ftsH, ATP-dependent zinc metalloprotease FtsH in Pseudomonas aeruginosa

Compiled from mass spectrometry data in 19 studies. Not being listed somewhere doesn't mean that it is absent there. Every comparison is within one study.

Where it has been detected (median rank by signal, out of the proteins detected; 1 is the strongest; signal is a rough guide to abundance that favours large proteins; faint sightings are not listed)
* cultured cells (Pseudomonas aeruginosa with Pseudomonas phage WCHPA-P1)	#140 of 3400 (1 study)
* cultured cells	#430 of 2700 (16 studies, middle half 270 to 650)
* cultured cells (Pseudomonas aeruginosa with Pseudomonas phage phiKZ)	#530 of 3000 (2 studies, 210 to 860)
* intracellular in epithelial cells (Pseudomonas aeruginosa with Homo sapiens)	#1100 of 4200 (1 study)

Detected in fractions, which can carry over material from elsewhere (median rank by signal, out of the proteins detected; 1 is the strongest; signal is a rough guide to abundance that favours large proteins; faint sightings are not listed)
* cultured cells, extracellular vesicles	#340 of 1200 (1 study)

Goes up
* carbenicillin (4 h) vs untreated 4 h control [Pseudomonas aeruginosa clinical isolate LESB58 grown in cation-adjusted Mueller-Hinton broth]: 1.9-fold (n=4)
* oxaborole-resistant mutant 7 vs wild type [Pseudomonas aeruginosa cultured in LB medium to early stationary phase]: 1.5-fold (n=4)
* oxaborole-resistant mutant 10 vs wild type [Pseudomonas aeruginosa cultured in LB medium to early stationary phase]: 1.6-fold (n=4)
* oxaborole-resistant mutant 11 vs wild type [Pseudomonas aeruginosa cultured in LB medium to early stationary phase]: 1.5-fold (n=4)
* nutrient-replete growth vs 48 h nitrogen starvation [Pseudomonas aeruginosa UCBPP-PA14 cells in MOPS minimal medium]: 1.5-fold (n=4)